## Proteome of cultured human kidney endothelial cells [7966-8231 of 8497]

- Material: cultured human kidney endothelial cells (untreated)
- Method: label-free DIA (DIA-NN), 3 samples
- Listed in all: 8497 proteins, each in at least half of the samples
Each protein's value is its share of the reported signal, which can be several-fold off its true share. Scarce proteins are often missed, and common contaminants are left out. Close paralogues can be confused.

gene_name,protein,share (ppm),found_in
AFMID,Kynurenine formamidase,1.5,3/3
PWWP3A,PWWP domain-containing DNA repair factor 3A,1.5,3/3
TMOD1,Tropomodulin-1,1.5,2/3
ALDH1L2,Mitochondrial 10-formyltetrahydrofolate dehydrogenase,1.5,3/3
APLF,Aprataxin and PNK-like factor,1.5,3/3
PCGF5,Polycomb group RING finger protein 5,1.5,2/3
TYSND1,Peroxisomal leader peptide-processing protease,1.5,3/3
HMGN3,High mobility group nucleosome-binding domain-containing protein 3,1.5,3/3
LTO1,Protein LTO1 homolog,1.4,3/3
MTNAP1,Mitochondrial nucleoid-associated protein 1,1.4,3/3
EZH1,Histone-lysine N-methyltransferase EZH1,1.4,3/3
ZFAND5,AN1-type zinc finger protein 5,1.4,2/3
IGF1,Insulin-like growth factor 1,1.4,3/3
NABP1,SOSS complex subunit B2,1.4,3/3
NUSAP1,Nucleolar and spindle-associated protein 1,1.4,3/3
BICRA,BRD4-interacting chromatin-remodeling complex-associated protein,1.4,3/3
ANO8,Anoctamin-8,1.4,3/3
KCTD18,BTB/POZ domain-containing protein KCTD18,1.4,3/3
USP42,Ubiquitin carboxyl-terminal hydrolase 42,1.4,3/3
TMEM248,Transmembrane protein 248,1.4,3/3
TUSC1,Tumor suppressor candidate gene 1 protein,1.4,3/3
SLC25A44,Solute carrier family 25 member 44,1.4,3/3
CTDSPL,CTD small phosphatase-like protein,1.4,3/3
SLC38A5,Sodium-coupled neutral amino acid transporter 5,1.4,2/3
ELK1,ETS domain-containing protein Elk-1,1.4,3/3
ZMAT5,Zinc finger matrin-type protein 5,1.4,3/3
NOCT,Nocturnin,1.4,3/3
TCF7L1,Transcription factor 7-like 1,1.4,3/3
TMEM120B,Transmembrane protein 120B,1.4,3/3
PARP16,Protein mono-ADP-ribosyltransferase PARP16,1.4,3/3
PCDHGA11,Protocadherin gamma-A11,1.4,3/3
BTBD1,BTB/POZ domain-containing protein 1,1.4,3/3
HOXA11,Homeobox protein Hox-A11,1.4,3/3
DDHD1,Phospholipase DDHD1,1.4,3/3
ZSCAN26,Zinc finger and SCAN domain-containing protein 26,1.4,3/3
AMACR,Alpha-methylacyl-CoA racemase,1.4,3/3
USP31,Ubiquitin carboxyl-terminal hydrolase 31,1.4,3/3
OFD1,Centriole and centriolar satellite protein OFD1,1.4,3/3
COA1,Cytochrome c oxidase assembly factor 1 homolog,1.4,3/3
RUNX1,Runt-related transcription factor 1,1.4,3/3
TRIM37,E3 ubiquitin-protein ligase TRIM37,1.4,3/3
TMEM131L,Transmembrane protein 131-like,1.4,3/3
SOS2,Son of sevenless homolog 2,1.4,3/3
PPP1R3B,Protein phosphatase 1 regulatory subunit 3B,1.4,3/3
GPBP1L1,Vasculin-like protein 1,1.4,3/3
MPPE1,Metallophosphoesterase 1,1.4,3/3
BBS7,BBSome complex member BBS7,1.4,3/3
LENG9,Leukocyte receptor cluster member 9,1.4,2/3
MRM2,"rRNA methyltransferase 2, mitochondrial",1.4,3/3
ANKRD44,Serine/threonine-protein phosphatase 6 regulatory ankyrin repeat subunit B,1.4,2/3
TINF2,TERF1-interacting nuclear factor 2,1.4,3/3
SKP2,S-phase kinase-associated protein 2,1.4,2/3
FOXO3,Forkhead box protein O3,1.4,3/3
FKBPL,FK506-binding protein-like,1.4,3/3
HEXD,Hexosaminidase D,1.4,3/3
DNAJC15,DnaJ homolog subfamily C member 15,1.4,2/3
RHBDD3,Rhomboid domain-containing protein 3,1.4,3/3
LMBRD2,G-protein coupled receptor-associated protein LMBRD2,1.4,3/3
PAOX,Peroxisomal N(1)-acetyl-spermine/spermidine oxidase,1.4,3/3
ZNF526,Zinc finger protein 526,1.4,3/3
COQ7,"NADPH-dependent 3-demethoxyubiquinone 3-hydroxylase, mitochondrial",1.4,3/3
KAT5,Histone acetyltransferase KAT5,1.4,3/3
HMGXB3,HMG domain-containing protein 3,1.4,3/3
FAM171B,Protein FAM171B,1.4,3/3
ZKSCAN8,Zinc finger protein with KRAB and SCAN domains 8,1.4,3/3
SECISBP2,Selenocysteine insertion sequence-binding protein 2,1.4,3/3
CDH6,Cadherin-6,1.4,2/3
TXNRD3,Thioredoxin reductase 3,1.4,2/3
PLCD4,"1-phosphatidylinositol 4,5-bisphosphate phosphodiesterase delta-4",1.4,3/3
INO80B,INO80 complex subunit B,1.4,3/3
AMD1,S-adenosylmethionine decarboxylase proenzyme,1.4,3/3
ABCG1,ATP-binding cassette sub-family G member 1,1.3,3/3
SYNPO2,Synaptopodin-2,1.3,3/3
HIC1,Hypermethylated in cancer 1 protein,1.3,3/3
ZNF668,Zinc finger protein 668,1.3,3/3
TSEN54,tRNA-splicing endonuclease subunit Sen54,1.3,3/3
ST3GAL5,"Lactosylceramide alpha-2,3-sialyltransferase",1.3,3/3
FAM193B,Protein FAM193B,1.3,3/3
ZNF324,Zinc finger protein 324A,1.3,3/3
NDST2,Bifunctional heparan sulfate N-deacetylase/N-sulfotransferase 2,1.3,3/3
TMEM39A,Transmembrane protein 39A,1.3,3/3
CACHD1,VWFA and cache domain-containing protein 1,1.3,3/3
ATG4C,Cysteine protease ATG4C,1.3,3/3
PGAP4,GPI-N-acetylgalactosamine transferase PGAP4,1.3,2/3
CCDC28A,Coiled-coil domain-containing protein 28A,1.3,3/3
ECT2,Protein ECT2,1.3,3/3
ARRDC3,Arrestin domain-containing protein 3,1.3,3/3
CNN1,Calponin-1,1.3,2/3
AREL1,Apoptosis-resistant E3 ubiquitin protein ligase 1,1.3,3/3
STAP2,Signal-transducing adaptor protein 2,1.3,3/3
C4orf33,UPF0462 protein C4orf33,1.3,3/3
SENP7,Sentrin-specific protease 7,1.3,3/3
ACCS,1-aminocyclopropane-1-carboxylate synthase-like protein 1,1.3,2/3
NLGN1,Neuroligin-1,1.3,3/3
LMTK2,Serine/threonine-protein kinase LMTK2,1.3,3/3
KATNBL1,KATNB1-like protein 1,1.3,3/3
SMYD4,Protein-lysine N-methyltransferase SMYD4,1.3,3/3
ZNF8,Zinc finger protein 8,1.3,3/3
MAML2,Mastermind-like protein 2,1.3,3/3
RASA2,Ras GTPase-activating protein 2,1.3,3/3
NPAT,Protein NPAT,1.3,3/3
RWDD2B,RWD domain-containing protein 2B,1.3,3/3
MEST,Mesoderm-specific transcript homolog protein,1.3,3/3
BLTP1,Bridge-like lipid transfer protein family member 1,1.3,3/3
PMM1,Phosphomannomutase 1,1.3,3/3
SMUG1,Single-strand selective monofunctional uracil DNA glycosylase,1.3,3/3
KLF12,Krueppel-like factor 12,1.3,3/3
BRMS1,Breast cancer metastasis-suppressor 1,1.3,3/3
CCDC82,Coiled-coil domain-containing protein 82,1.3,3/3
IL1RAP,Interleukin-1 receptor accessory protein,1.3,2/3
COQ10B,"Coenzyme Q-binding protein COQ10 homolog B, mitochondrial",1.3,3/3
ZDHHC17,Palmitoyltransferase ZDHHC17,1.3,3/3
SULF1,Extracellular sulfatase Sulf-1,1.3,2/3
DYNC2I2,Cytoplasmic dynein 2 intermediate chain 2,1.3,3/3
PPIP5K1,Inositol hexakisphosphate and diphosphoinositol-pentakisphosphate kinase 1,1.3,3/3
PCDH7,Protocadherin-7,1.3,3/3
TNKS,Poly [ADP-ribose] polymerase tankyrase-1,1.3,3/3
INHBA,Inhibin beta A chain,1.3,2/3
ZNF195,Zinc finger protein 195,1.3,3/3
RNF216,E3 ubiquitin-protein ligase RNF216,1.3,3/3
DMAC1,Distal membrane-arm assembly complex protein 1,1.3,3/3
BLM,RecQ-like DNA helicase BLM,1.3,2/3
HAL,Histidine ammonia-lyase,1.3,2/3
CNNM4,Metal transporter CNNM4,1.3,3/3
TERF1,Telomeric repeat-binding factor 1,1.2,2/3
RAB11FIP1,Rab11 family-interacting protein 1,1.2,3/3
SLC35E2B,Solute carrier family 35 member E2B,1.2,2/3
CPEB2,Cytoplasmic polyadenylation element-binding protein 2,1.2,3/3
PSD3,PH and SEC7 domain-containing protein 3,1.2,3/3
PDE7B,"3',5'-cyclic-AMP phosphodiesterase 7B",1.2,3/3
ALDH8A1,2-aminomuconic semialdehyde dehydrogenase,1.2,3/3
LRRC8B,Volume-regulated anion channel subunit LRRC8B,1.2,3/3
ERBB2,Receptor tyrosine-protein kinase erbB-2,1.2,2/3
IFT46,Intraflagellar transport protein 46 homolog,1.2,3/3
ZNF292,Zinc finger protein 292,1.2,3/3
BRWD1,Bromodomain and WD repeat-containing protein 1,1.2,3/3
LYPD1,Ly6/PLAUR domain-containing protein 1,1.2,3/3
LIN37,Protein lin-37 homolog,1.2,3/3
MFSD14B,Hippocampus abundant transcript-like protein 1,1.2,3/3
PGF,Placenta growth factor,1.2,2/3
ZNHIT1,Zinc finger HIT domain-containing protein 1,1.2,2/3
RNF130,E3 ubiquitin-protein ligase RNF130,1.2,2/3
CDKN2B,Cyclin-dependent kinase 4 inhibitor B,1.2,2/3
IFI44,Interferon-induced protein 44,1.2,2/3
ZBED6,Zinc finger BED domain-containing protein 6,1.2,3/3
NUDT12,NAD-capped RNA hydrolase NUDT12,1.2,3/3
ARF1,ADP-ribosylation factor 1,1.2,3/3
EEF1AKMT4,EEF1A lysine methyltransferase 4,1.2,3/3
FANCD2,Fanconi anemia group D2 protein,1.2,2/3
TXNDC16,Thioredoxin domain-containing protein 16,1.2,3/3
ZZZ3,ZZ-type zinc finger-containing protein 3,1.2,3/3
ZNF280D,Zinc finger protein 280D,1.2,3/3
PDE10A,"cAMP and cAMP-inhibited cGMP 3',5'-cyclic phosphodiesterase 10A",1.2,3/3
NBEAL1,Neurobeachin-like protein 1,1.2,3/3
CRACR2A,EF-hand calcium-binding domain-containing protein 4B,1.2,3/3
YAE1,Protein YAE1 homolog,1.2,3/3
TMEM135,Transmembrane protein 135,1.2,3/3
ADCK1,AarF domain-containing protein kinase 1,1.2,2/3
ADAMTS12,A disintegrin and metalloproteinase with thrombospondin motifs 12,1.2,3/3
WWOX,WW domain-containing oxidoreductase,1.2,3/3
TBC1D12,TBC1 domain family member 12,1.2,3/3
BMI1,Polycomb complex protein BMI-1,1.2,3/3
CENPF,Centromere protein F,1.2,3/3
PER1,Period circadian protein homolog 1,1.2,3/3
ARMCX4,Armadillo repeat-containing X-linked protein 4,1.2,3/3
KLF6,Krueppel-like factor 6,1.2,3/3
NSD1,"Histone-lysine N-methyltransferase, H3 lysine-36 specific",1.2,3/3
NFIL3,Nuclear factor interleukin-3-regulated protein,1.2,3/3
RSBN1L,Lysine-specific demethylase RSBN1L,1.2,3/3
IL3RA,Interleukin-3 receptor subunit alpha,1.2,2/3
PCDHGA4,Protocadherin gamma-A4,1.2,3/3
DYNC2LI1,Cytoplasmic dynein 2 light intermediate chain 1,1.2,3/3
NDFIP1,NEDD4 family-interacting protein 1,1.2,2/3
IFNAR2,Interferon alpha/beta receptor 2,1.2,3/3
OMA1,"Metalloendopeptidase OMA1, mitochondrial",1.2,3/3
SNTB1,Beta-1-syntrophin,1.2,2/3
TYW3,tRNA wybutosine-synthesizing protein 3 homolog,1.2,3/3
NECTIN3,Nectin-3,1.2,3/3
PANK3,Pantothenate kinase 3,1.2,3/3
JOSD1,Josephin-1,1.2,3/3
TCTN1,Tectonic-1,1.1,2/3
MDFIC,MyoD family inhibitor domain-containing protein,1.1,3/3
SENP8,Sentrin-specific protease 8,1.1,3/3
ENC1,Ectoderm-neural cortex protein 1,1.1,3/3
ABHD17A,Alpha/beta hydrolase domain-containing protein 17A,1.1,3/3
ALPK1,Alpha-protein kinase 1,1.1,2/3
LRP6,Low-density lipoprotein receptor-related protein 6,1.1,3/3
GORAB,RAB6-interacting golgin,1.1,3/3
PARD3B,Partitioning defective 3 homolog B,1.1,3/3
ZBTB9,Zinc finger and BTB domain-containing protein 9,1.1,3/3
MFHAS1,Malignant fibrous histiocytoma-amplified sequence 1,1.1,2/3
ADCY9,Adenylate cyclase type 9,1.1,3/3
TBKBP1,TANK-binding kinase 1-binding protein 1,1.1,2/3
CCNB2,G2/mitotic-specific cyclin-B2,1.1,2/3
HPS1,BLOC-3 complex member HPS1,1.1,3/3
NKIRAS1,NF-kappa-B inhibitor-interacting Ras-like protein 1,1.1,3/3
DHDDS,Dehydrodolichyl diphosphate synthase complex subunit DHDDS,1.1,2/3
PTPN18,Tyrosine-protein phosphatase non-receptor type 18,1.1,3/3
MASTL,Serine/threonine-protein kinase greatwall,1.1,3/3
AZI2,5-azacytidine-induced protein 2,1.1,3/3
ATP11B,Phospholipid-transporting ATPase IF,1.1,3/3
PIEZO2,Piezo-type mechanosensitive ion channel component 2,1.1,2/3
TNIP2,TNFAIP3-interacting protein 2,1.1,3/3
CAMKMT,Calmodulin-lysine N-methyltransferase,1.1,2/3
C15orf39,Uncharacterized protein C15orf39,1.1,3/3
CEP89,Centrosomal protein of 89 kDa,1.1,3/3
HOMEZ,Homeobox and leucine zipper protein Homez,1.1,3/3
ZNF503,Zinc finger protein 503,1.1,3/3
KLHL21,Kelch-like protein 21,1.1,3/3
BTRC,F-box/WD repeat-containing protein 1A,1.1,3/3
ARHGEF40,Rho guanine nucleotide exchange factor 40,1.1,2/3
TSPYL4,Testis-specific Y-encoded-like protein 4,1.1,3/3
RFXAP,Regulatory factor X-associated protein,1.1,3/3
RAPGEF4,Rap guanine nucleotide exchange factor 4,1.1,3/3
SLC39A7,Zinc transporter SLC39A7,1.1,3/3
DCLK1,Serine/threonine-protein kinase DCLK1,1.1,3/3
INAFM2,Putative transmembrane protein INAFM2,1.1,2/3
TGFBR3,Transforming growth factor beta receptor type 3,1.1,2/3
ZNF131,Zinc finger protein 131,1.1,3/3
FIZ1,Flt3-interacting zinc finger protein 1,1.1,2/3
MYH15,Myosin-15,1.1,3/3
ST3GAL4,"CMP-N-acetylneuraminate-beta-galactosamide-alpha-2,3-sialyltransferase 4",1.1,3/3
CCNC,Cyclin-C,1.1,3/3
ASXL1,Polycomb group protein ASXL1,1.1,2/3
KLHDC2,Kelch domain-containing protein 2,1.1,3/3
KLHL8,Kelch-like protein 8,1.1,3/3
RHOBTB3,Rho-related BTB domain-containing protein 3,1.1,3/3
DENND5B,DENN domain-containing protein 5B,1.1,3/3
CHST1,Carbohydrate sulfotransferase 1,1.1,2/3
HSPBAP1,HSPB1-associated protein 1,1.1,3/3
RNF141,RING finger protein 141,1.1,3/3
DTWD1,tRNA-uridine aminocarboxypropyltransferase 1,1.1,3/3
ABCA2,ATP-binding cassette sub-family A member 2,1.1,3/3
ARMC7,Armadillo repeat-containing protein 7,1.1,3/3
ZFHX3,Zinc finger homeobox protein 3,1.1,3/3
LRIG2,Leucine-rich repeats and immunoglobulin-like domains protein 2,1,3/3
MOCOS,Molybdenum cofactor sulfurase,1,2/3
VSIG10,V-set and immunoglobulin domain-containing protein 10,1,3/3
KCTD20,BTB/POZ domain-containing protein KCTD20,1,3/3
TOPBP1,DNA topoisomerase 2-binding protein 1,1,2/3
REPS2,RalBP1-associated Eps domain-containing protein 2,1,2/3
EFNA5,Ephrin-A5,1,2/3
TP53,Cellular tumor antigen p53,1,3/3
ATL1,Atlastin-1,1,2/3
UNC13D,Protein unc-13 homolog D,1,2/3
FAM117B,Protein FAM117B,1,2/3
ACVR1B,Activin receptor type-1B,1,3/3
SYDE1,Rho GTPase-activating protein SYDE1,1,3/3
ACBD7,Acyl-CoA-binding domain-containing protein 7,1,3/3
CEP128,Centrosomal protein of 128 kDa,1,3/3
MBP,Myelin basic protein,1,2/3
NGRN,Neugrin,1,3/3
TRAF3IP2,E3 ubiquitin ligase TRAF3IP2,1,3/3
ARL4A,ADP-ribosylation factor-like protein 4A,1,2/3
BBC3,"Bcl-2-binding component 3, isoforms 1/2",1,3/3
AGAP1,"Arf-GAP with GTPase, ANK repeat and PH domain-containing protein 1",1,3/3
R3HDM2,R3H domain-containing protein 2,1,3/3
MAPK13,Mitogen-activated protein kinase 13,1,2/3
IFRD1,Interferon-related developmental regulator 1,1,3/3
TMEM134,Transmembrane protein 134,1,3/3
FAP,Prolyl endopeptidase FAP,1,2/3
PHF19,PHD finger protein 19,1,2/3
SLC67A1,Solute carrier family 67 member A1,1,2/3
TOPORS,E3 ubiquitin-protein ligase Topors,1,3/3
CFAP97,Cilia- and flagella-associated protein 97,1,3/3
FUOM,Fucose mutarotase,1,3/3